ggt1 (Glutathione hydrolase proenzyme 1) in Schizosaccharomyces pombe [Q9US04]

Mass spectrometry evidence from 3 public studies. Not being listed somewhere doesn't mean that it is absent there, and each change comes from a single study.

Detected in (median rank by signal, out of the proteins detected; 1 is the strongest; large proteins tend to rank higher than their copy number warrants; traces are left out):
cultured cells	#2100 of 3600 (1 study)

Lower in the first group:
Schizosaccharomyces pombe whole-cell lysates | phosphate-free medium for 8 h vs before starvation | 1.5×
Schizosaccharomyces pombe whole-cell lysates | phosphate-free medium for 12 h vs before starvation | 1.5×
Schizosaccharomyces pombe whole-cell lysates | phosphate-free medium for 24 h vs before starvation | 1.6×
culture medium of Schizosaccharomyces pombe cells grown in defined synthetic medium for 12 h | phosphate starvation for 12 h vs phosphate-replete medium | 1.8× (n=3)